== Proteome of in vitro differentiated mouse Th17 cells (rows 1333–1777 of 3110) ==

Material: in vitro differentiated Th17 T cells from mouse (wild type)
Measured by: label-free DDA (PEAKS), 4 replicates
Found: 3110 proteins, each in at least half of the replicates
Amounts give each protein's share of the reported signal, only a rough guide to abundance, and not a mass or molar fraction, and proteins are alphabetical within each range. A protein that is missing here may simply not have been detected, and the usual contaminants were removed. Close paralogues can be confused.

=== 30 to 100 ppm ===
Aatf
Abi1
Abracl
Acaca
Acadm
Acbd3
Acot10
Acot9
Acsl5
Actr1b
Adk
Adprs
Agfg1
Agps
Ak4
Alg2
Alkbh5
Anxa4
Ap1g1
Apool
Arfgap2
Arl1
Arl8b
Arpc5l
Asl
Atox1
Atp1a4
Atp2a3
Atp5pf
Atp6v0c
Atp6v1e1
Atp6v1g1
Atp6v1h
Baz1b
Bcat1
Birc6
Bola2
Btf3l4
Bud31
Cab39
Calu
Camk4
Capns2
Carm1
Cat
Cd3e
Cd44
Cd6
Cd82
Cdk11b
Cdk2
Cebpz
Celf2
Cherp
Chmp2a
Cisd1
Ckap5
Clint1
Clta
Clybl
Cnpy2
Comt
Copg2
Cops6
Cpne3
Cpox
Cps1
Cpsf1
Crlf3
Csnk1a1
Csnk2a2
Csrp1
Ctnnbl1
Ctsc
Cwc15
Cwc27
Cybc1
Cyp51a1
Dap3
Decr1
Degs1
Dgat1
Dglucy
Dnajb1
Dnajb11
Dnajc9
Dock11
Dpp4
Dync1i2
Dynll2
Ebna1bp2
Ebp
Edf1
Eea1
Efhd2
Efl1
Eif1
Eif2b1
Eif2b2
Eif2b5
Eif2s3y
Elac2
Elp1
Elp3
Eml2
Erap1
Exosc10
Exosc3
Exosc4
Exosc7
Exosc8
Fam98b
Fis1
Fxr1
Gapvd1
Gatad2a
Gatd3
Gbp1
Gbp5
Gfus
Glg1
Gltp
Glyr1
Gnai3
Gorasp2
Gps1
Grpel1
Gspt2
Gtpbp1
Gusb
Gys1
H2-Q10
H3c2
Hat1
Hddc2
Hmga1
Hmgb3
Hras
Hspa4l
Iap
Idh1
Ifi35
Imp3
Imp4
Ipo9
Itga3
Itpa
Kif5a
Kif5c
Kpna2
Kpna3
Kras
Krr1
Ktn1
Lat
Lrrc40
Lsm12
Lsm5
Lsm6
Lsm7
Mak16
Mapk14
Mapk3
Mat2b
Mbd2
Mdp1
Memo1
Metap1
Mob2
Mphosph10
Mrps30
Mvd
Mycbp
Myef2
Naa50
Nae1
Naxe
Ncaph
Ncbp1
Ndufa10
Ndufs7
Ndufv1
Ndufv2
Nfatc2
Nif3l1
Nle1
Nmes1
Noc2l
Noc4l
Nop14
Nploc4
Nucb1
Nudcd1
Nudcd2
Nup43
Nup50
Nup88
Ostc
P01896 – H-2 class I histocompatibility antigen, alpha chain
Pafah1b3
Pbdc1
Pcnp
Pdk3
Pfdn6
Pgm2
Picalm
Pigs
Pin1
Pitpna
Pitrm1
Plekha2
Plrg1
Pmpca
Pmpcb
Pnn
Pno1
Pnpt1
Poldip3
Polr2h
Ppif
Ppih
Ppp1r14b
Ppp2r1b
Ppp2r2b
Ppp2r2d
Ppp6c
Prpf3
Prpf6
Prpsap2
Psmd9
Psmg3
Pum3
Pwp2
Pym1
Rab10
Rab14
Rab18
Rab4b
Rab6a
Rab8a
Rab8b
Rad21
Rad23a
Rap1b
Rasal3
Rbm10
Rbmxl1
Rcl1
Rdh11
Ric8a
Rpl29
Rpl7l1
Rpp30
Rras
Rrp7a
RtcA
Samm50
Sap18
Sart3
Sdf2l1
Sec16a
Serpinb5
Sf3a2
Sf3b4
Sf3b6
Sgpl1
Sh2d1a
Sh3bp1
Slc16a1
Slc2a1
Slc4a7
Slc7a5
Smarca4
Smarcc2
Smndc1
Smpd4
Snx1
Snx12
Sra1
Srpk1
Ssbp1
Stag2
Stat5b
Stx7
Sumo1
Sympk
Tbc1d15
Tbca
Tecr
Thoc2
Thumpd1
Tial1
Timm17b
Timm50
Tmco1
Tmed2
Tmed5
Tmem109
Tmx1
Tmx3
Tnfaip8
Tnpo3
Tomm7
Tsnax
Tuba1c
Tubb2a
Tubb2b
Txn2
Txndc12
Uba3
Uba6
Ubap2
Ube2v2
Ubqln1
Ufd1
Ugp2
Unc119b
Uqcrq
Utp3
Utp6
Vav1
Vbp1
Vps25
Was
Wbp11
Wdr46
Wdr77
Xpo5
Xpot
Ykt6
Zc3hav1
Zfr
Zpr1

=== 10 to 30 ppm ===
Abcd3
Adi1
Agk
Ankfy1
Apeh
Arf5
Camk2d
Cbl
Cdk9
Cds2
Cers2
Chmp5
Cmtr1
Cstf3
Ctbp1
Cul1
Cwc22
Dad1
Ddx20
Ddx52
Def6
Derl1
Dimt1
Dnmt3b
Dr1
Ephx1
Etv6
Exosc2
Fam114a2
Fkbp5
Gale
Gmpr2
Golph3
Grk2
H2-K1
Ilk
Isoc1
Jund
Kgd4
Kif2a
Lag3
Lmnb2
Man2a1
Mettl26
Micos13
Mob1a
Mrpl39
Mrpl4
Mrpl41
Mrps26
Mtx2
Naa25
Ndufa12
Ndufa13
Ndufa6
Ngdn
Niban1
Nipsnap1
Nipsnap3b
Nol10
Nop9
Npepl1
Nup37
Nvl
Pcbp3
Pdcl3
Pds5b
Plcg1
Plscr1
Pold2
Ppp1r12a
Prpf38a
Prps2
Prrc2c
Ptcd3
Ptk2b
Q6PIU9 – Uncharacterized protein FLJ45252 homolog
Rab5a
Rbx1
Rpa2
Rpf2
Rrs1
Sar1b
Sdcbp2
Sec23a
Sh3gl1
Sh3glb1
Sirt2
Smarcc1
Smarcd2
Snx6
Sp100
Sqstm1
Stk24
Tbl2
Tigar
Tm9sf4
Tmem256
Tmem33
Tor1aip1
Tubg1
Txndc5
Ube3a
Ubxn7
Unc13d
Utp4
Vps29
Vps4b
Wdr18
Wdr5
Xpo7
Xrcc6